Mouse left ventricle proteome 2 days after ischemia/reperfusion versus sham surgery

Male mice underwent either cardiac ischemia/reperfusion or a sham operation. In ischemia/reperfusion a coronary artery is temporarily tied off and then released, injuring part of the left ventricle. The sham operation exposes the heart without occluding the artery. Left ventricles were collected 2 days later and their proteins compared by isobaric-tag mass spectrometry.

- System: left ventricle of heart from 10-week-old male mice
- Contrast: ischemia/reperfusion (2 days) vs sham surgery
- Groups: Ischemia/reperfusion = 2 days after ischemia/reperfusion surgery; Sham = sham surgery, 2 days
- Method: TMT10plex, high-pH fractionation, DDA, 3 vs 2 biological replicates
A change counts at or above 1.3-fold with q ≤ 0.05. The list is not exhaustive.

Of 5036 proteins tested, 7 were higher and none lower in “Ischemia/reperfusion” than in “Sham”.

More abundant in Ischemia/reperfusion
- ENSMUSP00000021506.5 (serine (or cysteine) peptidase inhibitor,) [3.9-fold]
- Hp (Haptoglobin) [3.4-fold]
- Saa1 (Serum amyloid A-1 protein) [2.8-fold]
- F9 (Coagulation factor IX) [2-fold]
- Orm1 (Alpha-1-acid glycoprotein 1) [1.9-fold]
- Fkbp5 (Peptidyl-prolyl cis-trans isomerase FKBP5) [1.6-fold]
- Azgp1 (Zinc-alpha-2-glycoprotein) [1.4-fold]

The proteins that rise are mainly acute-phase proteins: a serpin, haptoglobin, serum amyloid A1 and alpha-1-acid glycoprotein, along with coagulation factor IX and zinc-alpha-2-glycoprotein. Many of these are made largely by the liver and circulate in plasma, so part of the increase may reflect plasma or inflammatory exudate in the injured tissue rather than synthesis by heart cells. FKBP5 is a classic glucocorticoid-induced gene, consistent with a systemic stress response.